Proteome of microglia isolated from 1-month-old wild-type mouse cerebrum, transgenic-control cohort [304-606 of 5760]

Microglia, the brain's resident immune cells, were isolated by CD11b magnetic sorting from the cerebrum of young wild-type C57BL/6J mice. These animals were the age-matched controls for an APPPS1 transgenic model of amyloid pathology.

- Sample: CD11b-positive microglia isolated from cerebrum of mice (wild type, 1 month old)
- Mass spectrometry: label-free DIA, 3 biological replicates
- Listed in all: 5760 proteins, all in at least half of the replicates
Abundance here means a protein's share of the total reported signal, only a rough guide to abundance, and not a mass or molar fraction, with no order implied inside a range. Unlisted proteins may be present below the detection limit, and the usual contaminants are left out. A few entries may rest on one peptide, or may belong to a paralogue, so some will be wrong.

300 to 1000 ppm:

- Abracl
- Acadl
- Acadm
- Acads
- Actr1a
- Ak2
- Aldh6a1
- Aldh9a1
- Amph
- Anp32a
- Ap1m1
- Ap2m1
- Apbb1ip
- Arrb1
- Asph
- Atic
- Atox1
- Atp1a2
- Atp2a2
- Atp5f1d
- Atp5mf
- Atp5mg
- Atp5pd
- Atp6v0d1
- Atp6v1a
- Atp6v1b2
- B2m
- Blmh
- Blvra
- Camk1
- Cbr1
- Cbr2
- Ccdc18
- Cct2
- Cct4
- Cct5
- Cct7
- Cct8
- Cd180
- Cd68
- Cdk1
- Cnp
- Cox6b1
- Cox7a2
- Csk
- Cx3cr1
- Cyb5a
- Dbi
- Ddah2
- Ddost
- Dlst
- Dock2
- Dync1h1
- Echs1
- Eef1b
- Eef1d
- Eefsec
- Eif2s1
- Eif3j1
- Esd
- Etfa
- Etfb
- Ewsr1
- Extl1
- Fcgr1
- Fcgr2
- Fis1
- Fmnl1
- Glo1
- Gmfg
- Gmpr2
- Gnas
- Got2
- Gpd1l
- Gpi
- Grb2
- Gsto1
- Gstp1
- Hadha
- Hdgf
- Hint1
- Hk1
- Hmox2
- Hnrnph1
- Hpgds
- Hsd17b10
- Hspa9
- Idh3a
- Ilk
- Inpp5d
- Irak1
- Itgav
- Itgb1
- Itgb5
- Khsrp
- Kmt2c
- Lgals9
- Lgmn
- Lrp1
- Lsp1
- Lyn
- Mbnl1
- Mbp
- Mlec
- Mob1a
- Mon1a
- Mtap
- Mtarc2
- Napa
- Naxe
- Ncf2
- Ndufa13
- Nek7
- Nisch
- Npc2
- Nras
- Nup85
- Nutf2
- Pa2g4
- Pafah1b1
- Pak1
- Pdcd6ip
- Pdhb
- Pdia4
- Pea15
- Pgls
- Phb2
- Picalm
- Pip4k2a
- Pitpna
- Pitpnb
- Pmm2
- Ppp1r7
- Ppp2ca
- Ppp2r1a
- Ppp3ca
- Prdx6
- Prkcsh
- Prps2
- Psma1
- Psma3
- Psma5
- Psmb2
- Psmd14
- Ptges3
- Ptgr2
- Ptma
- Qki
- Rab8a
- Rbbp9
- Rcc2
- Rpl24
- Rpl27a
- Rpl38
- Rpn2
- Rps10
- Rps16
- Rps18
- Rps20
- Rps25
- Rrbp1
- Rsu1
- Rtn3
- Sdhb
- Sfn
- Sh3glb1
- Slc12a9
- Slc2a1
- Smap2
- Snap91
- Snd1
- Snu13
- Snx2
- Snx5
- Srgap2
- Srsf3
- Stip1
- Sub1
- Sumo2
- Tcp1
- Trim23
- Ttf2
- Ttll13
- Tubb2b
- Tufm
- Twf1
- Uap1l1
- Ube2d3
- Ube2i
- Ube2l3
- Uggt1
- Ugt1a7
- Uqcrb
- Uqcrc1
- Uqcrc2
- Usp5
- Vapb
- Vasp
- Vav1
- Vps26a
- Vps29
- Vta1
- Wars1
- Ykt6
- Ywhaq

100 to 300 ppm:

- Aars1
- Ahcy
- Ahcyl1
- Ahsa1
- Alb
- Aldh2
- Ap2a1
- Ap2b1
- Arhgef6
- Arrb2
- Atp1b1
- Atp6v1g1
- Blvrb
- Cand1
- Cbx3
- Cct6a
- Cdc37
- Clic6
- Comt
- Coro1c
- Csf1r
- Ctss
- Cx3cl1
- Dars1
- Dbnl
- Dctn2
- Dcxr
- Dpp3
- Dpysl4
- Dynll2
- Erh
- Ganab
- Gdi1
- Glrx3
- Gna13
- Gng2
- Got1
- H1-1
- Hras
- Hsd17b11
- Il16
- Ipo5
- Isyna1
- Lamp2
- Lims1
- Map2k1
- Map4
- Mrc1
- Mtatp8
- Mtpn
- Ndufs1
- Nedd8
- Nono
- Otulinl
- P2rx7
- Pepd
- Pfkl
- Pi4ka
- Pla2g15
- Prkcd
- Prpsap2
- Psma2
- Psmb10
- Psmb3
- Psmc2
- Psmc5
- Ptbp1
- Ptprc
- Qpctl
- Rab2a
- Rab6b
- Renbp
- Rnaset2
- Rnh1
- Rpl22
- Rpl9
- Rps19
- Rps9
- Septin7
- Serbp1
- Sfpq
- Slc7a8
- Snrnp70
- Snx12
- Srsf2
- Ssr1
- Stt3a
- Syngr1
- Sypl1
- Tardbp
- Tbxas1
- Tnfaip8l2
- Tpd52l2
- Trim28
- Unc93b1
- Vapa
- Vars1
- Yes1